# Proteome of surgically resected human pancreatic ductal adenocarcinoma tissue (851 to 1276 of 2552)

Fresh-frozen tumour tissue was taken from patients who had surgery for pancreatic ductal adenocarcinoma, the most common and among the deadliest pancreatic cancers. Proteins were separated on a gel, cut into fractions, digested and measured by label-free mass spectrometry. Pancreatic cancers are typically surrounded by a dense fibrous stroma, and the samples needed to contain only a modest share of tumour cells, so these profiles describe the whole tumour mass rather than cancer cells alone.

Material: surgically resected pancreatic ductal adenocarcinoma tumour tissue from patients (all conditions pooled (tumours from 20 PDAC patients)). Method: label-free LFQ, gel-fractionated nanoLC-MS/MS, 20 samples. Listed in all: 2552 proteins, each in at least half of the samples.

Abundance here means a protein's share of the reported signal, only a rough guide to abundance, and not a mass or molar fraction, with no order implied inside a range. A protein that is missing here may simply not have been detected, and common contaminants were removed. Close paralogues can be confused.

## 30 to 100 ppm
gene	description
ACADM	Medium-chain specific acyl-CoA dehydrogenase, mitochondrial
ACBD3	Golgi resident protein GCP60
ACOT9	Acyl-coenzyme A thioesterase 9, mitochondrial
ACP1	Low molecular weight phosphotyrosine protein phosphatase
ACY1	Aminoacylase-1
ADD1/ADD2	Alpha-adducin
AGT	Angiotensinogen
AHCYL1	S-adenosylhomocysteine hydrolase-like protein 1
AHNAK2	Protein AHNAK2
AIFM1	Apoptosis-inducing factor 1, mitochondrial
AIMP1	Aminoacyl tRNA synthase complex-interacting multifunctional protein 1
AIP	AH receptor-interacting protein
AK3	GTP:AMP phosphotransferase AK3, mitochondrial
AK4	Adenylate kinase 4, mitochondrial
AKR1B10	Aldo-keto reductase family 1 member B10
ALDH18A1	Delta-1-pyrroline-5-carboxylate synthase
ALDH7A1	Alpha-aminoadipic semialdehyde dehydrogenase
ANPEP	Aminopeptidase N
ANXA10	Annexin A10
AP1B1	AP-1 complex subunit beta-1
AP1G1	AP-1 complex subunit gamma-1
APOA2	Apolipoprotein A-II
APPL1	DCC-interacting protein 13-alpha
ARF5	ADP-ribosylation factor 5
ARF6	ADP-ribosylation factor 6
ARL8B	ADP-ribosylation factor-like protein 8B
ATP1B1	Sodium/potassium-transporting ATPase subunit beta-1
ATP5F1C	ATP synthase F(1) complex subunit gamma, mitochondrial
ATP5MG	ATP synthase F(0) complex subunit g, mitochondrial
ATP5PO	ATP synthase peripheral stalk subunit OSCP, mitochondrial
BANF1	Barrier-to-autointegration factor
BAX	Apoptosis regulator BAX
BDH2	Dehydrogenase/reductase SDR family member 6
BLVRA	Biliverdin reductase A
BPNT1	3'(2'),5'-bisphosphate nucleotidase 1
C1QA	Complement C1q subcomponent subunit A
C1QB	Complement C1q subcomponent subunit B
C6	Complement component C6
C8G	Complement component C8 gamma chain
CAB39/CAB39L	Calcium-binding protein 39
CACYBP	Calcyclin-binding protein
CAST	Calpastatin
CBR3	Carbonyl reductase [NADPH] 3
CBX3	Chromobox protein homolog 3
CCAR2	Cell cycle and apoptosis regulator protein 2
CD14	Monocyte differentiation antigen CD14
CD163	Scavenger receptor cysteine-rich type 1 protein M130
CD47	Leukocyte surface antigen CD47
CD63	CD63 antigen
CD81	CD81 antigen
CD9	CD9 antigen
CDC37	Hsp90 co-chaperone Cdc37
CDH1	Cadherin-1
CEACAM5	Cell adhesion molecule CEACAM5
CES1/CES1P1	Liver carboxylesterase 1
CFD	Complement factor D
CFHR1	Complement factor H-related protein 1
CFI	Complement factor I
CISD1	CDGSH iron-sulfur domain-containing protein 1
CISD2	CDGSH iron-sulfur domain-containing protein 2
CKB	Creatine kinase B-type
CLEC11A	C-type lectin domain family 11 member A
CMA1	Chymase
CMBL	Carboxymethylenebutenolidase homolog
CNBP	CCHC-type zinc finger nucleic acid binding protein
CNP	2',3'-cyclic-nucleotide 3'-phosphodiesterase
COL15A1	Collagen alpha-1(XV) chain
COPE	Coatomer subunit epsilon
COPS4	COP9 signalosome complex subunit 4
COPZ1	Coatomer subunit zeta-1
COX6B1	Cytochrome c oxidase subunit 6B1
COX6C	Cytochrome c oxidase subunit 6C
CPA1	Carboxypeptidase A1
CPNE1	Copine-1
CPPED1	Serine/threonine-protein phosphatase CPPED1
CRIP1	Cysteine-rich protein 1
CRK	Adapter molecule crk
CRYAB	Alpha-crystallin B chain
CTHRC1	Collagen triple helix repeat-containing protein 1
CTSE	Cathepsin E
DAD1	Dolichyl-diphosphooligosaccharide--protein glycosyltransferase subunit DAD1
DCTN1	Dynactin subunit 1
DDX5	Probable ATP-dependent RNA helicase DDX5
DEF6	Differentially expressed in FDCP 6 homolog
DHX15	ATP-dependent RNA helicase DHX15
DIABLO	Diablo IAP-binding mitochondrial protein
DMBT1	Scavenger receptor cysteine-rich domain-containing protein DMBT1
DNAJB11	DnaJ homolog subfamily B member 11
DNPEP	Aspartyl aminopeptidase
DNPH1	5-hydroxymethyl-dUMP N-hydrolase
DPP7	Dipeptidyl peptidase 2
DSG2	Desmoglein-2
DUSP3	Dual specificity protein phosphatase 3
DYNC1I2	Cytoplasmic dynein 1 intermediate chain 2
DYNC1LI2	Cytoplasmic dynein 1 light intermediate chain 2
ECI1	Enoyl-CoA delta isomerase 1, mitochondrial
EFTUD2	116 kDa U5 small nuclear ribonucleoprotein component
EHD4	EH domain-containing protein 4
EIF2S3/EIF2S3B	Eukaryotic translation initiation factor 2 subunit 3
EIF3B	Eukaryotic translation initiation factor 3 subunit B
EIF3E	Eukaryotic translation initiation factor 3 subunit E
EIF3F	Eukaryotic translation initiation factor 3 subunit F
EIF3I	Eukaryotic translation initiation factor 3 subunit I
EIF3K	Eukaryotic translation initiation factor 3 subunit K
EIF3L	Eukaryotic translation initiation factor 3 subunit L
EIF3M	Eukaryotic translation initiation factor 3 subunit M
EIF4A3	Eukaryotic initiation factor 4A-III
EIF4B	Eukaryotic translation initiation factor 4B
EIF4E	Eukaryotic translation initiation factor 4E
EIF4G1/C7orf57	Eukaryotic translation initiation factor 4 gamma 1
ELAVL1/ELAVL2/ELAVL4	ELAV-like protein 1
ELOB	Elongin-B
EMD	Emerin
EML2	Echinoderm microtubule-associated protein-like 2
EML4	Echinoderm microtubule-associated protein-like 4
EPB41L2	Band 4.1-like protein 2
ERAP1	Endoplasmic reticulum aminopeptidase 1
ERLIN2	Erlin-2
ESYT1	Extended synaptotagmin-1
FAM3C	Protein FAM3C
FARSB	Phenylalanine--tRNA ligase beta subunit
FBL	rRNA 2'-O-methyltransferase fibrillarin
FBLIM1	Filamin-binding LIM protein 1
FCGBP	IgGFc-binding protein
FDPS	Farnesyl pyrophosphate synthase
FERMT2	Fermitin family homolog 2
FERMT3	Fermitin family homolog 3
FHL1	Four and a half LIM domains protein 1
FKBP10	Peptidyl-prolyl cis-trans isomerase FKBP10
FKBP2	Peptidyl-prolyl cis-trans isomerase FKBP2
FKBP3	Peptidyl-prolyl cis-trans isomerase FKBP3
FKBP9/FKBP9P1	Peptidyl-prolyl cis-trans isomerase FKBP9
FLOT1	Flotillin-1
FLOT2	Flotillin-2
FMOD	Fibromodulin
FUS	RNA-binding protein FUS
GALE	UDP-glucose 4-epimerase
GALM	Galactose mutarotase
GATM	Glycine amidinotransferase, mitochondrial
GBE1	1,4-alpha-glucan-branching enzyme
GBP1	Guanylate-binding protein 1
GCA	Grancalcin
GET3	ATPase GET3
GGCT	Gamma-glutamylcyclotransferase
GLG1	Golgi apparatus protein 1
GLIPR2	Golgi-associated plant pathogenesis-related protein 1
GLOD4	Glyoxalase domain-containing protein 4
GMFG	Glia maturation factor gamma
GNAI3	Guanine nucleotide-binding protein G(i) subunit alpha-3
GNAS/GNAL	Guanine nucleotide-binding protein G(s) subunit alpha isoforms short
GOLGB1/CGAS	Golgin subfamily B member 1
GOLM1	Golgi membrane protein 1
GORASP2	Golgi reassembly-stacking protein 2
GOT1	Aspartate aminotransferase, cytoplasmic
GPD2	Glycerol-3-phosphate dehydrogenase, mitochondrial
GPRC5A	Retinoic acid-induced protein 3
GPX2	Glutathione peroxidase 2
GPX4	Phospholipid hydroperoxide glutathione peroxidase GPX4
GSTT1	Glutathione S-transferase theta-1
H1-0	Histone H1.0
H1-4/H1-1/H1-6	Histone H1.4
H2AZ2/H2AZ1	Histone H2A.V
H6PD	GDH/6PGL endoplasmic bifunctional protein
HAGH	Hydroxyacylglutathione hydrolase, mitochondrial
HCLS1	Hematopoietic lineage cell-specific protein
HDAC1	Histone deacetylase 1
HDHD3	Haloacid dehalogenase-like hydrolase domain-containing protein 3
HEBP1	Heme-binding protein 1
HGS	Hepatocyte growth factor-regulated tyrosine kinase substrate
HIBCH	3-hydroxyisobutyryl-CoA hydrolase, mitochondrial
HLA-C	HLA class I histocompatibility antigen, C alpha chain
HMGB2	High mobility group protein B2
HNMT	Histamine N-methyltransferase
HNRNPAB	Heterogeneous nuclear ribonucleoprotein A/B
HNRNPH2	Heterogeneous nuclear ribonucleoprotein H2
HP1BP3	Heterochromatin protein 1-binding protein 3
HPRT1	Hypoxanthine-guanine phosphoribosyltransferase
HSPH1	Heat shock protein 105 kDa
IARS1	Isoleucine--tRNA ligase, cytoplasmic
IARS2	Isoleucine--tRNA ligase, mitochondrial
IDH3A	Isocitrate dehydrogenase [NAD] subunit alpha, mitochondrial
IFI30	Gamma-interferon-inducible lysosomal thiol reductase
IGFBP7	Insulin-like growth factor-binding protein 7
IGHV3-7	Immunoglobulin heavy variable 3-7
IGHV4-34/IGHV4-38-2/IGHV4-30-4/…	Immunoglobulin heavy variable 4-34
IGKV4-1	Immunoglobulin kappa variable 4-1
IGLV1-47	Immunoglobulin lambda variable 1-47
IGLV3-19	Immunoglobulin lambda variable 3-19
IPO5/RANBP6	Importin-5
IQGAP2	Ras GTPase-activating-like protein IQGAP2
ISG15	Ubiquitin-like protein ISG15
ISLR	Immunoglobulin superfamily containing leucine-rich repeat protein
IST1	IST1 homolog
ITGA1	Integrin alpha-1
ITGA2	Integrin alpha-2
ITGA6	Integrin alpha-6
ITGAM	Integrin alpha-M
ITGB4	Integrin beta-4
ITGB5	Integrin beta-5
ITGB6	Integrin beta-6
IVD	Isovaleryl-CoA dehydrogenase, mitochondrial
KARS1	Lysine--tRNA ligase
KHDRBS1/KHDRBS2	KH domain-containing, RNA-binding, signal transduction-associated protein 1
LAD1	Ladinin-1
LAMA2	Laminin subunit alpha-2
LAMA3	Laminin subunit alpha-3
LAMP2	Lysosome-associated membrane glycoprotein 2
LANCL1	Glutathione S-transferase LANCL1
LIMS1	LIM and senescent cell antigen-like-containing domain protein 1
LMO7	LIM domain only protein 7
LRG1	Leucine-rich alpha-2-glycoprotein
LRRC47	Leucine-rich repeat-containing protein 47
LYPLA1	Acyl-protein thioesterase 1
MAGOHB	Protein mago nashi homolog 2
MAOA	Amine oxidase [flavin-containing] A
MAOB	Amine oxidase [flavin-containing] B
MAP2K2	Dual specificity mitogen-activated protein kinase kinase 2
MAPK3	Mitogen-activated protein kinase 3
MARS1	Methionine--tRNA ligase, cytoplasmic
MAT2A/MAT1A	S-adenosylmethionine synthase isoform type-2
MCU	Calcium uniporter protein, mitochondrial
MFAP5	Microfibrillar-associated protein 5
MGST3	Glutathione S-transferase 3, mitochondrial
MOGS	Mannosyl-oligosaccharide glucosidase
MPST	3-mercaptopyruvate sulfurtransferase
MRC2	C-type mannose receptor 2
MTCH2	Mitochondrial carrier homolog 2
MXRA5	Matrix-remodeling-associated protein 5
MYADM	Myeloid-associated differentiation marker
MYO6	Unconventional myosin-VI
NACA/NACA4P	Nascent polypeptide-associated complex subunit alpha
NAP1L1	Nucleosome assembly protein 1-like 1
NAP1L4	Nucleosome assembly protein 1-like 4
NAPRT	Nicotinate phosphoribosyltransferase
NARS1	Asparagine--tRNA ligase, cytoplasmic
NDUFA8	NADH dehydrogenase [ubiquinone] 1 alpha subcomplex subunit 8
NDUFS2	NADH dehydrogenase [ubiquinone] iron-sulfur protein 2, mitochondrial
NDUFS3	NADH dehydrogenase [ubiquinone] iron-sulfur protein 3, mitochondrial
NEXN	Nexilin
NHERF1	Na(+)/H(+) exchange regulatory cofactor NHE-RF1
NIPSNAP3A/NIPSNAP3B	Protein NipSnap homolog 3A
NIT2	Omega-amidase NIT2
NNT	NAD(P) transhydrogenase, mitochondrial
NPC2	NPC intracellular cholesterol transporter 2
NSFL1C	NSFL1 cofactor p47
NUDC	Nuclear migration protein nudC
NUDT5	ADP-sugar pyrophosphatase
NUP93	Nuclear pore complex protein Nup93
OCIAD2	OCIA domain-containing protein 2
OLA1	Obg-like ATPase 1
OPA1	Dynamin-like GTPase OPA1, mitochondrial
OSTF1	Osteoclast-stimulating factor 1
P3H1	Prolyl 3-hydroxylase 1
P4HA1	Prolyl 4-hydroxylase subunit alpha-1
PAFAH1B2	Platelet-activating factor acetylhydrolase IB subunit alpha2
PAFAH1B3	Platelet-activating factor acetylhydrolase IB subunit alpha1
PAK2	Serine/threonine-protein kinase PAK 2
PARP1	Poly [ADP-ribose] polymerase 1
PCK2/PCK1	Phosphoenolpyruvate carboxykinase [GTP], mitochondrial
PCNA	Proliferating cell nuclear antigen
PDCD10	Programmed cell death protein 10
PDHA1/PDHA2	Pyruvate dehydrogenase E1 component subunit alpha, somatic form, mitochondrial
PDHB	Pyruvate dehydrogenase E1 component subunit beta, mitochondrial
PEA15	Astrocytic phosphoprotein PEA-15
PGLYRP2	N-acetylmuramoyl-L-alanine amidase
PHPT1	14 kDa phosphohistidine phosphatase
PICALM/SNAP91	Phosphatidylinositol-binding clathrin assembly protein
PITPNB	Phosphatidylinositol transfer protein beta isoform
PLBD1	Phospholipase B-like 1
PLOD1	Procollagen-lysine,2-oxoglutarate 5-dioxygenase 1
PLOD2	Procollagen-lysine,2-oxoglutarate 5-dioxygenase 2
PLOD3	Multifunctional procollagen lysine hydroxylase and glycosyltransferase LH3
PLP2	Proteolipid protein 2
PLS1	Plastin-1
PLSCR1	Phospholipid scramblase 1
PLXDC2	Plexin domain-containing protein 2
POR	NADPH--cytochrome P450 reductase
PPP1CB	Serine/threonine-protein phosphatase PP1-beta catalytic subunit
PPP1R7	Protein phosphatase 1 regulatory subunit 7
PPT1	Palmitoyl-protein thioesterase 1
PRKACA/PRKACG	cAMP-dependent protein kinase catalytic subunit alpha
PRKAR2A	cAMP-dependent protein kinase type II-alpha regulatory subunit
PRMT1	Protein arginine N-methyltransferase 1
PRPF19	Pre-mRNA-processing factor 19
PRPS2	Ribose-phosphate pyrophosphokinase 2
PSMA4	Proteasome subunit alpha type-4
PSMB6	Proteasome subunit beta type-6
PSMB9	Proteasome subunit beta type-9
PSMC4	26S proteasome regulatory subunit 6B
PSMC5	26S proteasome regulatory subunit 8
PSMC6	26S proteasome regulatory subunit 10B
PSMD12	26S proteasome non-ATPase regulatory subunit 12
PSMD13	26S proteasome non-ATPase regulatory subunit 13
PSMD3	26S proteasome non-ATPase regulatory subunit 3
PSMD5	26S proteasome non-ATPase regulatory subunit 5
PSMD7	26S proteasome non-ATPase regulatory subunit 7
PSMD9	26S proteasome non-ATPase regulatory subunit 9
PTGFRN	Prostaglandin F2 receptor negative regulator
PTGR1	Prostaglandin reductase 1
PTK7	Inactive tyrosine-protein kinase 7
PTPA	Serine/threonine-protein phosphatase 2A activator
PTPN6	Tyrosine-protein phosphatase non-receptor type 6
PTPRC	Receptor-type tyrosine-protein phosphatase C
PURA	Transcriptional activator protein Pur-alpha
PYCARD	Apoptosis-associated speck-like protein containing a CARD
QDPR	Dihydropteridine reductase
QSOX1	Sulfhydryl oxidase 1
RAB21	Ras-related protein Rab-21
RAB5A	Ras-related protein Rab-5A
RAB5B	Ras-related protein Rab-5B
RALB	Ras-related protein Ral-B
RALY	RNA-binding protein Raly
RBBP4	Histone-binding protein RBBP4
RBM14	RNA-binding protein 14
RCC1	Regulator of chromosome condensation
RECQL	ATP-dependent DNA helicase Q1
RNASE2	Non-secretory ribonuclease
RNF213	E3 ubiquitin-protein ligase RNF213
RPL13	Large ribosomal subunit protein eL13
RPL15	Large ribosomal subunit protein eL15
RPL18	Large ribosomal subunit protein eL18
RPL18A	Large ribosomal subunit protein eL20
RPL28	Large ribosomal subunit protein eL28
RPL4	Large ribosomal subunit protein uL4
RPS10/RPS10P5	Small ribosomal subunit protein eS10
RPS14	Small ribosomal subunit protein uS11
RPS16	Small ribosomal subunit protein uS9
RPS18	Small ribosomal subunit protein uS13
RPS21	Small ribosomal subunit protein eS21
RPS6	Small ribosomal subunit protein eS6
RSU1	Ras suppressor protein 1
RTN3	Reticulon-3
RTRAF	RNA transcription, translation and transport factor protein
RUVBL1	RuvB-like 1
RUVBL2	RuvB-like 2
S100A13	Protein S100-A13
S100P	Protein S100-P
SCAMP2	Secretory carrier-associated membrane protein 2
SCRN1	Secernin-1
SDHB	Succinate dehydrogenase [ubiquinone] iron-sulfur subunit, mitochondrial
SEC23B	Protein transport protein Sec23B
SEC24C	Protein transport protein Sec24C
SEC24D	Protein transport protein Sec24D
SEC61A1/SEC61A2	Protein transport protein Sec61 subunit alpha isoform 1
SEPTIN8	Septin-8
SERPINA4	Kallistatin
SERPINA6	Corticosteroid-binding globulin
SERPIND1	Heparin cofactor 2
SERPINF2	Alpha-2-antiplasmin
SF3B1	Splicing factor 3B subunit 1
SF3B2	Splicing factor 3B subunit 2
SF3B3	Splicing factor 3B subunit 3
SFXN1	Sideroflexin-1
SFXN3	Sideroflexin-3
SHMT2	Serine hydroxymethyltransferase, mitochondrial
SKP1	S-phase kinase-associated protein 1
SLC25A6	ADP/ATP translocase 3
SLC2A1	Solute carrier family 2, facilitated glucose transporter member 1
SLC3A2	Amino acid transporter heavy chain SLC3A2
SNRNP200	U5 small nuclear ribonucleoprotein 200 kDa helicase
SNRPA	U1 small nuclear ribonucleoprotein A
SNRPD2	Small nuclear ribonucleoprotein Sm D2
SNRPN/SNRPB	Small nuclear ribonucleoprotein-associated protein N
SNX1	Sorting nexin-1
SNX12	Sorting nexin-12
SOD3	Extracellular superoxide dismutase [Cu-Zn]
SORBS1	Sorbin and SH3 domain-containing protein 1
SORBS3	Vinexin
SORD	Sorbitol dehydrogenase
SPARC	SPARC
SPCS2	Signal peptidase complex subunit 2
SPCS3	Signal peptidase complex subunit 3
SPR/NFIL3	Sepiapterin reductase
SRPRB	Signal recognition particle receptor subunit beta
SRSF2/SRSF8	Serine/arginine-rich splicing factor 2
SRSF6	Serine/arginine-rich splicing factor 6
SSB	Lupus La protein
SSBP1	Single-stranded DNA-binding protein, mitochondrial
STMN1	Stathmin
STOML2	Stomatin-like protein 2, mitochondrial
STRAP	Serine-threonine kinase receptor-associated protein
STX7	Syntaxin-7
SUB1	Activated RNA polymerase II transcriptional coactivator p15
SUCLA2	Succinate--CoA ligase [ADP-forming] subunit beta, mitochondrial
SUCLG1	Succinate--CoA ligase [ADP/GDP-forming] subunit alpha, mitochondrial
SUGT1	Protein SGT1 homolog
SUMO2	Small ubiquitin-related modifier 2
SUN2	SUN domain-containing protein 2
SUSD2	Sushi domain-containing protein 2
SYNGR2	Synaptogyrin-2
TAPBP	Tapasin
TBCB	Tubulin-folding cofactor B
TFG	Protein TFG
THRAP3	Thyroid hormone receptor-associated protein 3
TIMP1	Metalloproteinase inhibitor 1
TMED2	Transmembrane emp24 domain-containing protein 2
TMED4	Transmembrane emp24 domain-containing protein 4
TMPO	Lamina-associated polypeptide 2, isoform alpha
TMX1	Thioredoxin-related transmembrane protein 1
TNPO1	Transportin-1
TOR1AIP1	Torsin-1A-interacting protein 1
TPD52	Tumor protein D52
TPR	Nucleoprotein TPR
TSN	Translin
TUBA4A	Tubulin alpha-4A chain
TUBB6	Tubulin beta-6 chain
TWF1	Twinfilin-1
TXNDC17	Thioredoxin domain-containing protein 17
TXNL1	Thioredoxin-like protein 1
TXNRD1	Thioredoxin reductase 1, cytoplasmic
UBE2D3/UBE2D2/UBE2D4	Ubiquitin-conjugating enzyme E2 D3
UBE2I	SUMO-conjugating enzyme UBC9
UFC1	Ubiquitin-fold modifier-conjugating enzyme 1
UQCRB	Cytochrome b-c1 complex subunit 7
USP14	Ubiquitin carboxyl-terminal hydrolase 14
UTRN/DMD	Utrophin
VAMP8	Vesicle-associated membrane protein 8
VAPB	Vesicle-associated membrane protein-associated protein B/C
VPS26A	Vacuolar protein sorting-associated protein 26A
VPS29	Vacuolar protein sorting-associated protein 29
VPS52	Vacuolar protein sorting-associated protein 52 homolog
VWA1	von Willebrand factor A domain-containing protein 1
XPO1	Exportin-1
YARS1	Tyrosine--tRNA ligase, cytoplasmic
YBX1/YBX2	Y-box-binding protein 1
YKT6	Synaptobrevin homolog YKT6